10-formyltetrahydrofolate dehydrogenase (ALDH1L2), Equus caballus

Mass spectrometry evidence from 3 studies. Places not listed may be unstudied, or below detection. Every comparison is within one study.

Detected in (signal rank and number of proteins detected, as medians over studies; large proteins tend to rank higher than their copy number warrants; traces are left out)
  myofibroblasts — #310 of 3200 (1 study)
  deep digital flexor tendon — #1900 of 3900 (1 study)
  superficial digital flexor tendon — #2500 of 4600 (1 study)
  right atrium — #2700 of 4800 (1 study)
  left atrium — #2800 of 4500 (1 study)

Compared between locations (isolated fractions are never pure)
  deep digital flexor tendon vs common digital extensor tendon, in Equus caballus: 1.9-fold higher (n=19)